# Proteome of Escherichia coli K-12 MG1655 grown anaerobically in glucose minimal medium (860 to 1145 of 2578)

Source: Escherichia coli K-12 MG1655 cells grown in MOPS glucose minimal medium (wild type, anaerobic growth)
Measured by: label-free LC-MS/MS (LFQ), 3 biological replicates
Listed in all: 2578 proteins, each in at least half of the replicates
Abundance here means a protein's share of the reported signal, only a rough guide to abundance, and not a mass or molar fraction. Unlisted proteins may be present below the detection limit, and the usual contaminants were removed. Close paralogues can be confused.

Oligoribonuclease (orn): 110 ppm; Nitrogen regulatory protein (ptsN): 110 ppm; Oxygen-insensitive NADPH nitroreductase (nfsA): 110 ppm; Cell division ATP-binding protein FtsE (ftsE): 110 ppm; Thiosulfate sulfurtransferase PspE (pspE): 110 ppm; Exodeoxyribonuclease 7 small subunit (xseB): 110 ppm; Cold shock-like protein CspG (cspG): 110 ppm; AMP nucleosidase (amn): 110 ppm; UDP-glucose 4-epimerase (galE): 110 ppm; 3'(2'),5'-bisphosphate nucleotidase CysQ (cysQ): 110 ppm.
Glutaminase 1 (glsA1): 110 ppm; Enterotoxin (c1174): 110 ppm; Glucans biosynthesis protein D (mdoD): 110 ppm; Cell division protein FtsN (ftsN): 100 ppm; Ribosome maturation factor RimM (rimM): 100 ppm; HTH-type transcriptional regulator YjdC (yjdC): 100 ppm; Superoxide dismutase [Cu-Zn] (sodC): 100 ppm; Hydroxymethylpyrimidine/phosphomethylpyrimidine kinase (thiD): 100 ppm; Outer membrane porin C (ompC): 100 ppm; Cys-tRNA(Pro)/Cys-tRNA(Cys) deacylase (ybaK): 100 ppm.
Autoinducer 2-binding protein LsrB (lsrB): 100 ppm; G/U mismatch-specific DNA glycosylase (mug): 100 ppm; Cell division protein ZapA (zapA): 100 ppm; Transcriptional repressor NrdR (nrdR): 100 ppm; Prophage integrase IntS (intS): 100 ppm; Exopolyphosphatase (ppx): 100 ppm; GTPase Era (era): 100 ppm; Penicillin-binding protein 1A (mrcA): 100 ppm; Putative transport protein YidE (yidE): 100 ppm; tRNA/tmRNA (uracil-C(5))-methyltransferase (trmA): 100 ppm.
Pyrimidine/purine nucleotide 5'-monophosphate nucleosidase (ppnN): 100 ppm; Peptidyl-tRNA hydrolase (pth): 100 ppm; Glycerol-3-phosphate dehydrogenase [NAD(P)+] (gpsA): 100 ppm; N-acetylneuraminate lyase 2 (nanA2): 100 ppm; Beta-barrel assembly-enhancing protease (bepA): 100 ppm; Ribulose-phosphate 3-epimerase (rpe): 100 ppm; 3-hydroxy-5-phosphonooxypentane-2,4-dione thiolase (lsrF): 99 ppm; Catabolite repressor/activator (cra): 99 ppm; Flagellin (fliC): 99 ppm; Putative dehydratase subunit YjiM (yjiM): 99 ppm.
Cytidine deaminase (cdd): 99 ppm; L-amino acid N-acyltransferase MnaT (mnaT): 99 ppm; Murein hydrolase activator NlpD (nlpD): 98 ppm; Replicative DNA helicase DnaB (dnaB): 98 ppm; dTDP-4-dehydrorhamnose reductase (rfbD): 98 ppm; 33 kDa chaperonin (hslO): 98 ppm; Bifunctional glutamine synthetase adenylyltransferase/adenylyl-removing enzyme (glnE): 97 ppm; Ribosomal RNA small subunit methyltransferase I (yraL): 97 ppm; Uncharacterized protein YffS (yffS): 97 ppm; Uncharacterized protein YebO (yebO): 97 ppm.
Fumarate hydratase class I, aerobic (fumA): 97 ppm; Ribosomal protein uL16 3-hydroxylase (roxA): 96 ppm; GTP cyclohydrolase 1 type 2 homolog (ybgI): 96 ppm; L-cystine transport system ATP-binding protein TcyN (tcyN): 96 ppm; 2',3'-cyclic-nucleotide 2'-phosphodiesterase/3'-nucleotidase (cpdB): 96 ppm; Histidine/lysine/arginine/ornithine transport ATP-binding protein HisP (hisP): 96 ppm; MOSC domain-containing protein (ycbX): 95 ppm; Nuclease SbcCD subunit C (sbcC): 95 ppm; Uncharacterized protein YheO (yheO): 95 ppm; Pyrimidine/purine nucleoside phosphorylase (ppnP): 95 ppm.
UPF0149 protein YgfB (ygfB): 95 ppm; N-acetylglucosamine repressor (nagC): 95 ppm; Oxygen-insensitive NAD(P)H nitroreductase (nfsB): 95 ppm; UPF0441 protein YgiB (ygiB): 95 ppm; Uncharacterized lipoprotein YbaY (ybaY): 94 ppm; Ribonuclease G (rng): 94 ppm; Dihydrofolate synthase/folylpolyglutamate synthase (folC): 94 ppm; Methionyl-tRNA formyltransferase (fmt): 94 ppm; Probable pyridine nucleotide-disulfide oxidoreductase ykgC (ykgC): 94 ppm; Hydrogenase maturation factor HypB (hypB): 93 ppm.
SsrA-binding protein (smpB): 93 ppm; 23S rRNA 5-hydroxycytidine C2501 synthase (rlhA): 93 ppm; Periplasmic trehalase (treA): 93 ppm; Uridine kinase (udk): 92 ppm; DNA mismatch repair protein MutS (mutS): 92 ppm; Esterase YbfF (ybfF): 91 ppm; UDP-3-O-(3-hydroxymyristoyl)glucosamine N-acyltransferase (lpxD): 91 ppm; Curved DNA-binding protein (cbpA): 91 ppm; PEP-dependent dihydroxyacetone kinase, ADP-binding subunit DhaL (dhaL): 91 ppm; Periplasmic nitrate reductase (napA): 91 ppm.
Ribosomal RNA large subunit methyltransferase K/L (rlmL): 91 ppm; Carbamoyl dehydratase HypE (hypE): 90 ppm; Pantothenate kinase (yggC): 90 ppm; Protein ynjB (c2155): 89 ppm; Cold shock protein CspA (cspA): 89 ppm; Succinate semialdehyde dehydrogenase [NAD(P)+] Sad (sad): 89 ppm; Uncharacterized ABC transporter ATP-binding protein YadG (yadG): 89 ppm; dCTP deaminase (dcd): 89 ppm; Large ribosomal RNA subunit accumulation protein YceD (yceD): 88 ppm; Hypothetical oxidoreductase ydbC (ydbC): 88 ppm.
Lipopolysaccharide heptosyltransferase 2 (rfaF): 88 ppm; Spermidine N(1)-acetyltransferase (speG): 87 ppm; Aerobic respiration control sensor protein ArcB (arcB): 87 ppm; Protein YciN (yciN): 87 ppm; Phosphatidylserine decarboxylase proenzyme (psd): 87 ppm; Glycerol-3-phosphate regulon repressor (glpR): 86 ppm; Thymidylate synthase (thyA): 86 ppm; Protein YqjC (yqjC): 86 ppm; Ion-translocating oxidoreductase complex subunit C (rsxC): 86 ppm; Pyridoxine 5'-phosphate synthase (pdxJ): 86 ppm.
Lipopolysaccharide export system protein LptA (lptA): 86 ppm; DNA-binding transcriptional activator EvgA (evgA): 85 ppm; Oxygen-independent coproporphyrinogen III oxidase (hemN): 85 ppm; 1,4-dihydroxy-2-naphthoyl-CoA hydrolase (menI): 85 ppm; Probable Sec-independent protein translocase protein TatE (tatE): 85 ppm; Cytochrome c-type biogenesis protein CcmH (ccmH): 84 ppm; 23S rRNA (guanosine-2'-O-)-methyltransferase RlmB (rlmB): 84 ppm; 1-deoxy-D-xylulose-5-phosphate synthase (dxs): 84 ppm; L-lactate dehydrogenase (lldD): 84 ppm; Pyrroline-5-carboxylate reductase (proC): 84 ppm.
7-methyl-GTP pyrophosphatase (yceF): 83 ppm; 5-amino-6-(5-phospho-D-ribitylamino)uracil phosphatase YigB (yigB): 83 ppm; Mechanosensitive channel MscK (mscK): 83 ppm; ATP-dependent dethiobiotin synthetase BioD 1 (bioD1): 83 ppm; Uncharacterized oxidoreductase YghA (yghA): 82 ppm; Type I restriction enzyme EcoKI specificity subunit (hsdS): 82 ppm; Chaperone protein YcdY (ycdY): 82 ppm; UvrABC system protein C (uvrC): 82 ppm; Respiratory nitrate reductase 2 beta chain (narY): 81 ppm; Phosphoribosylglycinamide formyltransferase (purN): 81 ppm.
Protein/nucleic acid deglycase 3 (yajL): 81 ppm; Carbonic anhydrase 2 (can): 81 ppm; Glycine cleavage system transcriptional repressor (gcvR): 81 ppm; Type II NADH:quinone oxidoreductase (ndh): 81 ppm; 2-dehydro-3-deoxygluconokinase (kdgK): 81 ppm; 4-hydroxy-3-methylbut-2-enyl diphosphate reductase (ispH): 80 ppm; Response regulator UvrY (uvrY): 80 ppm; Beta-hexosaminidase (nagZ): 80 ppm; Acetolactate synthase (ilvG): 80 ppm; S-formylglutathione hydrolase FrmB (frmB): 80 ppm.
Uncharacterized protein YmgD (ymgD): 80 ppm; Nitrogen regulatory protein GlnK (glnK): 80 ppm; Thiamine-phosphate synthase (thiE): 79 ppm; Protein NrdI (nrdI): 79 ppm; Recombination-promoting nuclease RpnC (rpnC): 79 ppm; Uxu operon transcriptional regulator (uxuR): 79 ppm; ECA polysaccharide chain length modulation protein (wzzE): 79 ppm; UDP-N-acetylmuramoyl-tripeptide--D-alanyl-D-alanine ligase (murF): 79 ppm; ATP-binding protein Uup (uup): 78 ppm; Small-conductance mechanosensitive channel (yggB): 78 ppm.
Valine--pyruvate aminotransferase (avtA): 78 ppm; Ubiquinone biosynthesis accessory factor UbiT (ubiT): 78 ppm; Dihydroneopterin triphosphate 2'-epimerase (folX): 78 ppm; Der GTPase-activating protein YihI (yihI): 78 ppm; Oligopeptide transport system permease protein OppC (oppC): 77 ppm; Uroporphyrinogen decarboxylase (hemE): 77 ppm; Magnesium-transporting ATPase, P-type 1 (mgtA): 77 ppm; Isoaspartyl peptidase (iaaA): 77 ppm; Octaprenyl diphosphate synthase (ispB): 77 ppm; Phytase AppA (appA): 76 ppm.
Maltose operon periplasmic protein (malM): 76 ppm; Adenylyl-sulfate kinase (cysC): 76 ppm; Adenosine deaminase (add): 76 ppm; Chromosomal replication initiator protein DnaA (dnaA): 76 ppm; Arabinose 5-phosphate isomerase GutQ (gutQ): 75 ppm; YhdP central domain-containing protein (yhdP): 75 ppm; Regulatory protein AsnC (asnC): 75 ppm; Galactokinase (galK): 75 ppm; Glutathione hydrolase proenzyme (ggt): 74 ppm; Probable protein adenylyltransferase Fic (fic): 74 ppm.
Protein YdcF (ydcF): 74 ppm; Protein QmcA (qmcA): 74 ppm; UPF0301 protein YqgE (yqgE): 74 ppm; UPF0352 protein YejL (yejL): 74 ppm; Intermembrane phospholipid transport system ATP-binding protein MlaF (mlaF): 74 ppm; Putative glycyl-radical enzyme activating enzyme YjjW (yjjW): 73 ppm; Protoporphyrinogen IX dehydrogenase [quinone] (hemG): 73 ppm; Hydrogenase-2 small chain (hybO): 73 ppm; DNA topoisomerase 4 subunit B (parE): 73 ppm; Protein ycgM (c1628): 73 ppm.
Biotin synthase (bioB): 73 ppm; Cell division protein ZipA (zipA): 73 ppm; Thiamine-binding periplasmic protein (thiB): 73 ppm; Acidic protein MsyB (msyB): 73 ppm; DNA translocase FtsK (ftsK): 72 ppm; Glyoxylate/hydroxypyruvate reductase A (ghrA): 72 ppm; Protein SlyX (slyX): 72 ppm; Acetolactate synthase isozyme 1 small subunit (ilvN): 72 ppm; Magnesium and cobalt efflux protein CorC (corC): 72 ppm; Glutathione import ATP-binding protein GsiA (gsiA): 72 ppm.
Fumarate and nitrate reduction regulatory protein (fnr): 71 ppm; tRNA pseudouridine synthase D (truD): 71 ppm; Outer membrane lipoprotein RcsF (rcsF): 71 ppm; Coenzyme A biosynthesis bifunctional protein CoaBC (coaBC): 71 ppm; Magnesium transport protein CorA (corA): 71 ppm; Bifunctional riboflavin kinase/FMN adenylyltransferase (ribF): 70 ppm; Soluble pyridine nucleotide transhydrogenase (sthA): 70 ppm; Lactoylglutathione lyase (gloA): 70 ppm; Ribosomal silencing factor RsfS (rsfS): 70 ppm; Protein translocase subunit SecF (secF): 70 ppm.
Pyridoxal phosphate phosphatase YigL (c4748): 70 ppm; tRNA-dihydrouridine(20/20a) synthase (dusA): 70 ppm; Ribosomal RNA small subunit methyltransferase F (rsmF): 70 ppm; Ribosomal protein uL3 glutamine methyltransferase (prmB): 69 ppm; 3-octaprenyl-4-hydroxybenzoate carboxy-lyase (ubiD): 69 ppm; Miniconductance mechanosensitive channel MscM (mscM): 69 ppm; tRNA (guanine-N(7)-)-methyltransferase (trmB): 69 ppm; Bifunctional uridylyltransferase/uridylyl-removing enzyme (glnD): 69 ppm; Hemolysin E, chromosomal (hlyE): 68 ppm; Hydroxycarboxylate dehydrogenase A (hcxA): 68 ppm.
Bifunctional (p)ppGpp synthase/hydrolase SpoT (spoT): 68 ppm; Uncharacterized Nudix hydrolase YfcD (yfcD): 68 ppm; Probable acyltransferase FabY (fabY): 67 ppm; Uncharacterized protein YiaF (yiaF): 67 ppm; Universal stress protein D (uspD): 67 ppm; UPF0381 protein YfcZ (yfcZ): 67 ppm; alcohol dehydrogenase (adhP): 67 ppm; Putative dimethyl sulfoxide reductase chain ynfE (ynfE): 66 ppm; ATP binding cassette (ABC) transporter homolog (iroC): 66 ppm; Exu regulon transcriptional regulator (exuR): 66 ppm.
FMN-dependent NADH:quinone oxidoreductase (azoR): 66 ppm; Sensory histidine kinase/phosphatase NtrB (glnL): 66 ppm; Single-stranded DNA-binding protein (ssb): 66 ppm; Sensor protein CpxA (cpxA): 66 ppm; Putative monooxygenase YdhR (ydhR): 66 ppm; HTH-type transcriptional regulator MalT (malT): 65 ppm; Acylphosphatase (yccX): 65 ppm; ATP synthase subunit a (atpB): 65 ppm; Prophage P4 integrase (c5216): 65 ppm; Uncharacterized oxidoreductase YhhX (yhhX): 64 ppm.
NADH-quinone oxidoreductase subunit A (nuoA): 64 ppm; YfcL protein (yfcL): 64 ppm; HTH-type transcriptional regulator TreR (treR): 64 ppm; Nickel-responsive regulator (nikR): 64 ppm; Transcriptional regulatory protein PhoP (phoP): 63 ppm; Large ribosomal subunit protein bL36A (rpmJ): 63 ppm; Oligopeptide transport system permease protein OppB (oppB): 63 ppm; Dual-action ribosomal maturation protein DarP (darP): 63 ppm; Uncharacterized transcriptional regulator YjhU (yjhU): 62 ppm; Cytoplasmic protein (yeaO): 62 ppm.
GnsB protein (c3176): 62 ppm; Probable phosphoglycerate mutase GpmB (gpmB): 62 ppm; Protein YdhQ (ydhQ): 62 ppm; Protease 4 (sppA): 62 ppm; Succinyl-diaminopimelate desuccinylase (dapE): 62 ppm; UDP-N-acetylglucosamine--N-acetylmuramyl-(pentapeptide) pyrophosphoryl-undecaprenol N-acetylglucosamine transferase (murG): 62 ppm; Transcriptional repressor FrmR (frmR): 62 ppm; Uncharacterized protein YibT (yibT): 62 ppm; 4-alpha-glucanotransferase (malQ): 62 ppm; Lipopolysaccharide core heptose(I) kinase (rfaP): 61 ppm.
L-asparaginase 1 (ansA): 61 ppm; Nitrite reductase (NADH) small subunit (nirD): 61 ppm; DNA helicase IV (helD): 61 ppm; Bifunctional polymyxin resistance protein ArnA (arnA): 61 ppm; Protein YhjJ (yhjJ): 61 ppm; AsmA family protein YhjG (yhjG): 61 ppm; Probable ketoamine kinase YniA (yniA): 60 ppm; UPF0304 protein YfbU (yfbU): 60 ppm; Sigma-E factor regulatory protein RseB (rseB): 60 ppm; D-alanyl-D-alanine endopeptidase (pbpG): 60 ppm.
Shikimate kinase 2 (aroL): 60 ppm; Virulence protein (ybjX): 60 ppm; Regulatory ATPase RavA (ravA): 60 ppm; Trp operon repressor (trpR): 60 ppm; Voltage-gated potassium channel Kch (kch): 59 ppm; Transcriptional regulatory protein CusR (cusR): 59 ppm; Glycogen debranching enzyme (glgX): 59 ppm; ATP-dependent RNA helicase RhlE (rhlE): 58 ppm; Arginine repressor (argR): 58 ppm; Pyridoxal phosphatase (ybhA): 58 ppm.
N-ethylmaleimide reductase (nemA): 58 ppm; HTH-type transcriptional regulator GalR (galR): 58 ppm; Hydrogenase-2 operon protein hybA (hybA): 57 ppm; UPF0246 protein YaaA (yaaA): 57 ppm; 4-diphosphocytidyl-2-C-methyl-D-erythritol kinase (ispE): 57 ppm; Phosphopantetheine adenylyltransferase (coaD): 57 ppm; Protein-methionine-sulfoxide reductase catalytic subunit MsrP (msrP): 57 ppm; NAD(P)H-flavin reductase (fre): 57 ppm; Multicopper oxidase CueO (yacK): 57 ppm; D-serine/D-alanine/glycine transporter (cycA): 57 ppm.
Uncharacterized protein YecJ (yecJ): 57 ppm; PF03932 family protein CutC (cutC): 56 ppm; RCK N-terminal domain-containing protein (ybaL): 56 ppm; Uncharacterized metal-dependent hydrolase YcfH (ycfH): 56 ppm; Probable HTH-type transcriptional regulator YhaJ (yhaJ): 56 ppm; Phosphate-binding protein PstS (pstS): 56 ppm; Soluble lytic murein transglycosylase (slt): 55 ppm; Putative acyl-CoA dehydrogenase AidB (aidB): 55 ppm; NADH-quinone oxidoreductase subunit I (nuoI): 55 ppm; Acyl-CoA thioesterase 2 (tesB): 55 ppm.
Trk system potassium uptake protein TrkA (trkA): 55 ppm; Dual-specificity RNA methyltransferase RlmN (rlmN): 55 ppm; Homocysteine S-methyltransferase (mmuM): 54 ppm; Sulfate-binding protein (sbp): 54 ppm; O-acetyl-ADP-ribose deacetylase (ymdB): 54 ppm; Phosphate-specific transport system accessory protein PhoU (phoU): 54 ppm.